# Ppfia1 PTPRF interacting protein alpha 1 in Rattus norvegicus

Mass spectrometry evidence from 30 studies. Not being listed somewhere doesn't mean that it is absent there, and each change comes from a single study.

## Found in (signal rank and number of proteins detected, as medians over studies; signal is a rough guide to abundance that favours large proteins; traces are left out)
* Sertoli cells [rank 780 of 4400 (1 study)]
* neurointermediate lobe of pituitary [rank 1700 of 7400 (2 studies, 1300 to 2100)]
* heart primordium [rank 1900 of 7200 (1 study)]
* R28 cells [rank 1800 of 4200 (1 study)]
* primitive heart tube [rank 2400 of 7100 (1 study)]
* astrocytes [rank 1800 of 3700 (1 study)]
* INS-1 cells [rank 2100 of 5000 (1 study)]
* heart [rank 2500 of 6700 (1 study)]
* cardiomyocytes [rank 2200 of 5500 (1 study)]
* INS-1E cells [rank 3100 of 10000 (1 study)]
* bone marrow mesenchymal stromal cells [rank 2700 of 7300 (1 study)]
* cerebellum molecular layer [rank 2400 of 5100 (1 study)]
* lung [rank 3000 of 7600 (2 studies, 2800 to 3200)]
* liver [rank 2500 of 5200 (2 studies, 1300 to 3800)]
* spermatids [rank 2500 of 4200 (1 study)]
* cerebellar white matter [rank 3000 of 4900 (1 study)]
* frontal cortex [rank 3500 of 6700 (1 study)]
* hippocampus [rank 3800 of 6800 (4 studies, 3000 to 5500)]
* kidney [rank 3900 of 7300 (3 studies, 3400 to 4700)]
* trigeminal ganglion [rank 3200 of 4800 (1 study)]
* medial prefrontal cortex [rank 3100 of 4500 (1 study)]
* glomerulus [rank 3700 of 6200 (1 study)]
* left ventricle [rank 3600 of 5400 (1 study)]
* right ventricle [rank 3600 of 5300 (1 study)]
* spinal cord [rank 4100 of 6700 (2 studies, 3900 to 4300)]
* cultured neuronal cells [rank 4100 of 6300 (1 study)]
* left atrium [rank 3900 of 5600 (1 study)]

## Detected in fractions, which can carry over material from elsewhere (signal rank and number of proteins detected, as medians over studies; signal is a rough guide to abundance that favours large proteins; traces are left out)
* INS-1E cells, nucleus [rank 1400 of 9300 (1 study)]
* INS-1E cells, cytoplasm [rank 2000 of 6800 (1 study)]

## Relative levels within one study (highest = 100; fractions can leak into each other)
* fractions of INS-1E cells: nucleus 100, cytoplasm 43, whole 25, membranes 11

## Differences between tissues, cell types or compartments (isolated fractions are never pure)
* membrane fraction vs total lysate, in Rattus norvegicus INS-1E cells: 2.7× lower (n=3)
* nucleus vs total lysate, in Rattus norvegicus INS-1E cells: 3.8× higher (n=3)

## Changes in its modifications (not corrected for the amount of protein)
* S239 phosphorylation (D3ZZ81): hyperosmotic stress vs untreated, in differentiated rat L6 myotubes: 1.8× lower (n=3)
* S242 phosphorylation (D3ZZ81): hyperosmotic stress vs untreated, in differentiated rat L6 myotubes: 1.8× lower (n=3)
* S665 phosphorylation (D3ZZ81): TPA vs untreated, in differentiated rat L6 myotubes: 2.4× lower (n=3)
* S667 phosphorylation (D3ZZ81): hyperosmotic stress vs untreated, in differentiated rat L6 myotubes: 2.2× lower (n=3)
* S765 phosphorylation (A0A0G2K3L9): cyclosporine A (3 days) vs saline vehicle, in kidney of Wistar rats: 1.5× lower (n=4)
* S765 phosphorylation (A0A0G2K3L9): cyclosporine A (3 weeks) vs saline vehicle, in kidney of Wistar rats: 1.6× lower (n=4)